== Ankyrin repeat domain-containing protein 13B (ANKRD13B) in Homo sapiens [Q86YJ7] ==

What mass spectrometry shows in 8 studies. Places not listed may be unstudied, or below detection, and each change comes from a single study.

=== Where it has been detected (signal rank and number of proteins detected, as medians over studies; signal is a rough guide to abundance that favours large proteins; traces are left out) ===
- 1321N1 cells  #6400 of 11000 (1 study)

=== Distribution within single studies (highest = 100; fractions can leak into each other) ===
- A3 cells 100, RCH-ACV cells 60, 697 cells 57, MOLT-3 cells 55, down to RPMI-8402 cells 21

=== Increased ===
- gemcitabine (20 nM, 24 h) vs untreated [human A375 melanoma cells]: 1.6-fold (n=3)
- day 2 vs day 0 of neuronal differentiation [H9 human embryonic stem cells differentiating into induced neurons by NGN2 induction]: 1.6-fold (n=2)
- day 4 vs day 0 of neuronal differentiation [H9 human embryonic stem cells differentiating into induced neurons by NGN2 induction]: 2.2-fold (n=2)
- day 6 vs day 0 of neuronal differentiation [H9 human embryonic stem cells differentiating into induced neurons by NGN2 induction]: 3.1-fold (n=2)
- day 8 vs day 0 of neuronal differentiation [H9 human embryonic stem cells differentiating into induced neurons by NGN2 induction]: 4.2-fold (n=2); this study has 2 more such comparisons
- day 10 of neuronal differentiation vs undifferentiated iPSCs [human KOLF2.1J iPSCs differentiated into neurons in culture]: 4.2-fold (n=5)
- day 14 of neuronal differentiation vs undifferentiated iPSCs [human KOLF2.1J iPSCs differentiated into neurons in culture]: 2.8-fold (n=5)
- day 21 of neuronal differentiation vs undifferentiated iPSCs [human KOLF2.1J iPSCs differentiated into neurons in culture]: 3.5-fold (n=5)
- JNJ-64619178 plus indisulam (96 h) vs DMSO [human PSN1 pancreatic cancer cells]: 1.7-fold (n=8)

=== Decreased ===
- 10 µM TCBPA vs DMSO (4 days) [in vitro differentiated human SGBS adipocytes]: 1.7-fold (n=4)
- 10 µM TBBPA vs DMSO (8 days) [in vitro differentiated human SGBS adipocytes]: 1.8-fold (n=4)
- TBXT-inhibiting DARPin D4 vs control DARPin E3_5, both with non-targeting sgRNA [human UM-Chor1 chordoma cells expressing Cas9]: 4-fold (n=3)
- TBXT-inhibiting DARPin D4 vs control DARPin E3_5, both with IGFBP3 knockout [human UM-Chor1 chordoma cells expressing Cas9]: 3.4-fold (n=3)